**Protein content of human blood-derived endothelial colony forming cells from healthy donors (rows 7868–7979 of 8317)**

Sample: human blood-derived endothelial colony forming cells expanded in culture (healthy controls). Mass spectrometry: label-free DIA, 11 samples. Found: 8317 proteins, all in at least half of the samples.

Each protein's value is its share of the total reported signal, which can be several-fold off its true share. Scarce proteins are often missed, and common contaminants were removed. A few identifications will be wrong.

{"gene": "KCNAB2", "accession": "Q13303", "protein_name": "Voltage-gated potassium channel subunit beta-2", "abundance (ppm)": 2.1, "found_in": "11/11"}
{"gene": "USB1", "accession": "Q9BQ65", "protein_name": "U6 snRNA phosphodiesterase 1", "abundance (ppm)": 2.1, "found_in": "11/11"}
{"gene": "LIN52", "accession": "Q52LA3", "protein_name": "Protein lin-52 homolog", "abundance (ppm)": 2.1, "found_in": "11/11"}
{"gene": "COA1", "accession": "Q9GZY4", "protein_name": "Cytochrome c oxidase assembly factor 1 homolog", "abundance (ppm)": 2.1, "found_in": "11/11"}
{"gene": "MAML1", "accession": "Q92585", "protein_name": "Mastermind-like protein 1", "abundance (ppm)": 2.1, "found_in": "11/11"}
{"gene": "BMPER", "accession": "Q8N8U9", "protein_name": "BMP-binding endothelial regulator protein", "abundance (ppm)": 2.1, "found_in": "9/11"}
{"gene": "FUT4", "accession": "P22083", "protein_name": "Alpha-(1,3)-fucosyltransferase 4", "abundance (ppm)": 2, "found_in": "11/11"}
{"gene": "NAB2", "accession": "Q15742", "protein_name": "NGFI-A-binding protein 2", "abundance (ppm)": 2, "found_in": "10/11"}
{"gene": "LIAS", "accession": "O43766", "protein_name": "Lipoyl synthase, mitochondrial", "abundance (ppm)": 2, "found_in": "11/11"}
{"gene": "NUF2", "accession": "Q9BZD4", "protein_name": "Kinetochore protein Nuf2", "abundance (ppm)": 2, "found_in": "11/11"}
{"gene": "SLF2", "accession": "Q8IX21", "protein_name": "SMC5-SMC6 complex localization factor protein 2", "abundance (ppm)": 2, "found_in": "11/11"}
{"gene": "ZNF280D", "accession": "Q6N043", "protein_name": "Zinc finger protein 280D", "abundance (ppm)": 2, "found_in": "11/11"}
{"gene": "IFT43", "accession": "Q96FT9", "protein_name": "Intraflagellar transport protein 43 homolog", "abundance (ppm)": 2, "found_in": "11/11"}
{"gene": "CEP104", "accession": "O60308", "protein_name": "Centrosomal protein of 104 kDa", "abundance (ppm)": 2, "found_in": "10/11"}
{"gene": "TRUB2", "accession": "O95900", "protein_name": "Pseudouridylate synthase TRUB2, mitochondrial", "abundance (ppm)": 2, "found_in": "11/11"}
{"gene": "FAM234B", "accession": "A2RU67", "protein_name": "Protein FAM234B", "abundance (ppm)": 2, "found_in": "9/11"}
{"gene": "OTUD1", "accession": "Q5VV17", "protein_name": "OTU domain-containing protein 1", "abundance (ppm)": 2, "found_in": "9/11"}
{"gene": "NAB1", "accession": "Q13506", "protein_name": "NGFI-A-binding protein 1", "abundance (ppm)": 2, "found_in": "10/11"}
{"gene": "TAF5L", "accession": "O75529", "protein_name": "TAF5-like RNA polymerase II p300/CBP-associated factor-associated factor 65 kDa subunit 5L", "abundance (ppm)": 2, "found_in": "11/11"}
{"gene": "ADCY9", "accession": "O60503", "protein_name": "Adenylate cyclase type 9", "abundance (ppm)": 2, "found_in": "11/11"}
{"gene": "BTBD1", "accession": "Q9H0C5", "protein_name": "BTB/POZ domain-containing protein 1", "abundance (ppm)": 2, "found_in": "11/11"}
{"gene": "RWDD2B", "accession": "P57060", "protein_name": "RWD domain-containing protein 2B", "abundance (ppm)": 2, "found_in": "10/11"}
{"gene": "NIN", "accession": "Q8N4C6", "protein_name": "Ninein", "abundance (ppm)": 2, "found_in": "11/11"}
{"gene": "FAM174B", "accession": "Q3ZCQ3", "protein_name": "Membrane protein FAM174B", "abundance (ppm)": 2, "found_in": "9/11"}
{"gene": "FANCI", "accession": "Q9NVI1", "protein_name": "Fanconi anemia group I protein", "abundance (ppm)": 2, "found_in": "7/11"}
{"gene": "AK5", "accession": "Q9Y6K8", "protein_name": "Adenylate kinase isoenzyme 5", "abundance (ppm)": 2, "found_in": "7/11"}
{"gene": "PPP1R3B", "accession": "Q86XI6", "protein_name": "Protein phosphatase 1 regulatory subunit 3B", "abundance (ppm)": 2, "found_in": "11/11"}
{"gene": "SERPINE2", "accession": "P07093", "protein_name": "Glia-derived nexin", "abundance (ppm)": 2, "found_in": "9/11"}
{"gene": "LIPE", "accession": "Q05469", "protein_name": "Hormone-sensitive lipase", "abundance (ppm)": 2, "found_in": "11/11"}
{"gene": "LOXL1", "accession": "Q08397", "protein_name": "Lysyl oxidase homolog 1", "abundance (ppm)": 2, "found_in": "8/11"}
{"gene": "CITED2", "accession": "Q99967", "protein_name": "Cbp/p300-interacting transactivator 2", "abundance (ppm)": 2, "found_in": "11/11"}
{"gene": "UBE2E2", "accession": "Q96LR5", "protein_name": "Ubiquitin-conjugating enzyme E2 E2", "abundance (ppm)": 2, "found_in": "11/11"}
{"gene": "GPT2", "accession": "Q8TD30", "protein_name": "Alanine aminotransferase 2", "abundance (ppm)": 2, "found_in": "11/11"}
{"gene": "ADM", "accession": "P35318", "protein_name": "Pro-adrenomedullin", "abundance (ppm)": 2, "found_in": "9/11"}
{"gene": "RTKN", "accession": "Q9BST9", "protein_name": "Rhotekin", "abundance (ppm)": 2, "found_in": "11/11"}
{"gene": "STAP2", "accession": "Q9UGK3", "protein_name": "Signal-transducing adaptor protein 2", "abundance (ppm)": 1.9, "found_in": "10/11"}
{"gene": "C16orf87", "accession": "Q6PH81", "protein_name": "UPF0547 protein C16orf87", "abundance (ppm)": 1.9, "found_in": "11/11"}
{"gene": "STBD1", "accession": "O95210", "protein_name": "Starch-binding domain-containing protein 1", "abundance (ppm)": 1.9, "found_in": "10/11"}
{"gene": "CCND3", "accession": "P30281", "protein_name": "G1/S-specific cyclin-D3", "abundance (ppm)": 1.9, "found_in": "10/11"}
{"gene": "ZNF8", "accession": "P17098", "protein_name": "Zinc finger protein 8", "abundance (ppm)": 1.9, "found_in": "11/11"}
{"gene": "CLYBL", "accession": "Q8N0X4", "protein_name": "Citramalyl-CoA lyase, mitochondrial", "abundance (ppm)": 1.9, "found_in": "11/11"}
{"gene": "PIBF1", "accession": "Q8WXW3", "protein_name": "Progesterone-induced-blocking factor 1", "abundance (ppm)": 1.9, "found_in": "11/11"}
{"gene": "AMD1", "accession": "P17707", "protein_name": "S-adenosylmethionine decarboxylase proenzyme", "abundance (ppm)": 1.9, "found_in": "11/11"}
{"gene": "KDELR2", "accession": "P33947", "protein_name": "ER lumen protein-retaining receptor 2", "abundance (ppm)": 1.9, "found_in": "10/11"}
{"gene": "WDCP", "accession": "Q9H6R7", "protein_name": "WD repeat and coiled-coil-containing protein", "abundance (ppm)": 1.9, "found_in": "11/11"}
{"gene": "MMP10", "accession": "P09238", "protein_name": "Stromelysin-2", "abundance (ppm)": 1.9, "found_in": "9/11"}
{"gene": "LNX2", "accession": "Q8N448", "protein_name": "Ligand of Numb protein X 2", "abundance (ppm)": 1.9, "found_in": "11/11"}
{"gene": "ZFHX3", "accession": "Q15911", "protein_name": "Zinc finger homeobox protein 3", "abundance (ppm)": 1.9, "found_in": "11/11"}
{"gene": "CEBPB", "accession": "P17676", "protein_name": "CCAAT/enhancer-binding protein beta", "abundance (ppm)": 1.9, "found_in": "9/11"}
{"gene": "ACVR1B", "accession": "P36896", "protein_name": "Activin receptor type-1B", "abundance (ppm)": 1.9, "found_in": "8/11"}
{"gene": "RNF115", "accession": "Q9Y4L5", "protein_name": "E3 ubiquitin-protein ligase RNF115", "abundance (ppm)": 1.9, "found_in": "11/11"}
{"gene": "CDK5RAP2", "accession": "Q96SN8", "protein_name": "CDK5 regulatory subunit-associated protein 2", "abundance (ppm)": 1.9, "found_in": "11/11"}
{"gene": "ARMCX4", "accession": "Q5H9R4", "protein_name": "Armadillo repeat-containing X-linked protein 4", "abundance (ppm)": 1.9, "found_in": "11/11"}
{"gene": "OAF", "accession": "Q86UD1", "protein_name": "Out at first protein homolog", "abundance (ppm)": 1.9, "found_in": "10/11"}
{"gene": "CCDC85A", "accession": "Q96PX6", "protein_name": "Coiled-coil domain-containing protein 85A", "abundance (ppm)": 1.9, "found_in": "8/11"}
{"gene": "CHD7", "accession": "Q9P2D1", "protein_name": "Chromodomain-helicase-DNA-binding protein 7", "abundance (ppm)": 1.9, "found_in": "8/11"}
{"gene": "KCTD18", "accession": "Q6PI47", "protein_name": "BTB/POZ domain-containing protein KCTD18", "abundance (ppm)": 1.9, "found_in": "11/11"}
{"gene": "NOS1AP", "accession": "O75052", "protein_name": "Carboxyl-terminal PDZ ligand of neuronal nitric oxide synthase protein", "abundance (ppm)": 1.9, "found_in": "9/11"}
{"gene": "RAPGEF4", "accession": "Q8WZA2", "protein_name": "Rap guanine nucleotide exchange factor 4", "abundance (ppm)": 1.9, "found_in": "10/11"}
{"gene": "CNST", "accession": "Q6PJW8", "protein_name": "Consortin", "abundance (ppm)": 1.9, "found_in": "11/11"}
{"gene": "METTL2B/METTL2A", "accession": "Q6P1Q9", "protein_name": "tRNA N(3)-cytidine methyltransferase METTL2B", "abundance (ppm)": 1.9, "found_in": "11/11"}
{"gene": "WDSUB1", "accession": "Q8N9V3", "protein_name": "WD repeat, SAM and U-box domain-containing protein 1", "abundance (ppm)": 1.9, "found_in": "9/11"}
{"gene": "ENTPD4", "accession": "Q9Y227", "protein_name": "Ectonucleoside triphosphate diphosphohydrolase 4", "abundance (ppm)": 1.9, "found_in": "9/11"}
{"gene": "RILP", "accession": "Q96NA2", "protein_name": "Rab-interacting lysosomal protein", "abundance (ppm)": 1.9, "found_in": "11/11"}
{"gene": "TNFRSF11A", "accession": "Q9Y6Q6", "protein_name": "Tumor necrosis factor receptor superfamily member 11A", "abundance (ppm)": 1.9, "found_in": "9/11"}
{"gene": "KCTD7", "accession": "Q96MP8", "protein_name": "BTB/POZ domain-containing protein KCTD7", "abundance (ppm)": 1.9, "found_in": "11/11"}
{"gene": "TRAF1", "accession": "Q13077", "protein_name": "TNF receptor-associated factor 1", "abundance (ppm)": 1.9, "found_in": "11/11"}
{"gene": "OTUD5", "accession": "Q96G74", "protein_name": "OTU domain-containing protein 5", "abundance (ppm)": 1.9, "found_in": "11/11"}
{"gene": "SIMC1", "accession": "Q8NDZ2", "protein_name": "SUMO-interacting motif-containing protein 1", "abundance (ppm)": 1.9, "found_in": "11/11"}
{"gene": "TMEM62", "accession": "Q0P6H9", "protein_name": "Transmembrane protein 62", "abundance (ppm)": 1.9, "found_in": "11/11"}
{"gene": "FAM76A", "accession": "Q8TAV0", "protein_name": "Protein FAM76A", "abundance (ppm)": 1.9, "found_in": "11/11"}
{"gene": "RGMB", "accession": "Q6NW40", "protein_name": "Repulsive guidance molecule B", "abundance (ppm)": 1.8, "found_in": "11/11"}
{"gene": "WDR41", "accession": "Q9HAD4", "protein_name": "WD repeat-containing protein 41", "abundance (ppm)": 1.8, "found_in": "10/11"}
{"gene": "TRMT13", "accession": "Q9NUP7", "protein_name": "tRNA:m(4)X modification enzyme TRM13 homolog", "abundance (ppm)": 1.8, "found_in": "11/11"}
{"gene": "HYCC2", "accession": "Q8IXS8", "protein_name": "Hyccin 2", "abundance (ppm)": 1.8, "found_in": "11/11"}
{"gene": "ADAT1", "accession": "Q9BUB4", "protein_name": "tRNA-specific adenosine deaminase 1", "abundance (ppm)": 1.8, "found_in": "11/11"}
{"gene": "TRAF3IP1", "accession": "Q8TDR0", "protein_name": "TRAF3-interacting protein 1", "abundance (ppm)": 1.8, "found_in": "11/11"}
{"gene": "KLF16", "accession": "Q9BXK1", "protein_name": "Krueppel-like factor 16", "abundance (ppm)": 1.8, "found_in": "10/11"}
{"gene": "ZNF366", "accession": "Q8N895", "protein_name": "Zinc finger protein 366", "abundance (ppm)": 1.8, "found_in": "10/11"}
{"gene": "C1QTNF1", "accession": "Q9BXJ1", "protein_name": "Complement C1q tumor necrosis factor-related protein 1", "abundance (ppm)": 1.8, "found_in": "6/11"}
{"gene": "RCAN1", "accession": "P53805", "protein_name": "Calcipressin-1", "abundance (ppm)": 1.8, "found_in": "9/11"}
{"gene": "B9D1", "accession": "Q9UPM9", "protein_name": "B9 domain-containing protein 1", "abundance (ppm)": 1.8, "found_in": "10/11"}
{"gene": "ANO8", "accession": "Q9HCE9", "protein_name": "Anoctamin-8", "abundance (ppm)": 1.8, "found_in": "11/11"}
{"gene": "CEBPD", "accession": "P49716", "protein_name": "CCAAT/enhancer-binding protein delta", "abundance (ppm)": 1.8, "found_in": "9/11"}
{"gene": "MBTD1", "accession": "Q05BQ5", "protein_name": "MBT domain-containing protein 1", "abundance (ppm)": 1.8, "found_in": "11/11"}
{"gene": "ZNF770", "accession": "Q6IQ21", "protein_name": "Zinc finger protein 770", "abundance (ppm)": 1.8, "found_in": "11/11"}
{"gene": "MMP28", "accession": "Q9H239", "protein_name": "Matrix metalloproteinase-28", "abundance (ppm)": 1.8, "found_in": "9/11"}
{"gene": "CCSER2", "accession": "Q9H7U1", "protein_name": "Serine-rich coiled-coil domain-containing protein 2", "abundance (ppm)": 1.8, "found_in": "11/11"}
{"gene": "DENND2B", "accession": "P78524", "protein_name": "DENN domain-containing protein 2B", "abundance (ppm)": 1.8, "found_in": "9/11"}
{"gene": "PTPRD/PTPRS", "accession": "P23468", "protein_name": "Receptor-type tyrosine-protein phosphatase delta", "abundance (ppm)": 1.8, "found_in": "10/11"}
{"gene": "KIF26B", "accession": "Q2KJY2", "protein_name": "Kinesin-like protein KIF26B", "abundance (ppm)": 1.8, "found_in": "11/11"}
{"gene": "RPGRIP1L", "accession": "Q68CZ1", "protein_name": "Protein fantom", "abundance (ppm)": 1.8, "found_in": "9/11"}
{"gene": "VPS54", "accession": "Q9P1Q0", "protein_name": "Vacuolar protein sorting-associated protein 54", "abundance (ppm)": 1.8, "found_in": "9/11"}
{"gene": "WWOX", "accession": "Q9NZC7", "protein_name": "WW domain-containing oxidoreductase", "abundance (ppm)": 1.8, "found_in": "11/11"}
{"gene": "LCORL", "accession": "Q8N3X6", "protein_name": "Ligand-dependent nuclear receptor corepressor-like protein", "abundance (ppm)": 1.8, "found_in": "11/11"}
{"gene": "NUP210", "accession": "Q8TEM1", "protein_name": "Nuclear pore membrane glycoprotein 210", "abundance (ppm)": 1.8, "found_in": "7/11"}
{"gene": "PPP1R3E", "accession": "Q9H7J1", "protein_name": "Protein phosphatase 1 regulatory subunit 3E", "abundance (ppm)": 1.8, "found_in": "11/11"}
{"gene": "ZNF217", "accession": "O75362", "protein_name": "Zinc finger protein 217", "abundance (ppm)": 1.8, "found_in": "11/11"}
{"gene": "PLCD4", "accession": "Q9BRC7", "protein_name": "1-phosphatidylinositol 4,5-bisphosphate phosphodiesterase delta-4", "abundance (ppm)": 1.8, "found_in": "8/11"}
{"gene": "ALAS1", "accession": "P13196", "protein_name": "5-aminolevulinate synthase, non-specific, mitochondrial", "abundance (ppm)": 1.8, "found_in": "11/11"}
{"gene": "CETN3", "accession": "O15182", "protein_name": "Centrin-3", "abundance (ppm)": 1.7, "found_in": "11/11"}
{"gene": "OAS1", "accession": "P00973", "protein_name": "2'-5'-oligoadenylate synthase 1", "abundance (ppm)": 1.7, "found_in": "10/11"}
{"gene": "BTBD2", "accession": "Q9BX70", "protein_name": "BTB/POZ domain-containing protein 2", "abundance (ppm)": 1.7, "found_in": "11/11"}
{"gene": "CDKN2B", "accession": "P42772", "protein_name": "Cyclin-dependent kinase 4 inhibitor B", "abundance (ppm)": 1.7, "found_in": "11/11"}
{"gene": "LIFR", "accession": "P42702", "protein_name": "Leukemia inhibitory factor receptor", "abundance (ppm)": 1.7, "found_in": "11/11"}
{"gene": "FAM117A", "accession": "Q9C073", "protein_name": "Protein FAM117A", "abundance (ppm)": 1.7, "found_in": "11/11"}
{"gene": "EEIG1", "accession": "Q5T9C2", "protein_name": "Early estrogen-induced gene 1 protein", "abundance (ppm)": 1.7, "found_in": "10/11"}
{"gene": "NSD1", "accession": "Q96L73", "protein_name": "Histone-lysine N-methyltransferase, H3 lysine-36 specific", "abundance (ppm)": 1.7, "found_in": "11/11"}
{"gene": "TATDN2", "accession": "Q93075", "protein_name": "3'-5' RNA nuclease TATDN2", "abundance (ppm)": 1.7, "found_in": "11/11"}
{"gene": "TNFAIP8", "accession": "O95379", "protein_name": "Tumor necrosis factor alpha-induced protein 8", "abundance (ppm)": 1.7, "found_in": "11/11"}
{"gene": "PTPN21", "accession": "Q16825", "protein_name": "Tyrosine-protein phosphatase non-receptor type 21", "abundance (ppm)": 1.7, "found_in": "11/11"}
{"gene": "PPFIBP2", "accession": "Q8ND30", "protein_name": "Liprin-beta-2", "abundance (ppm)": 1.7, "found_in": "11/11"}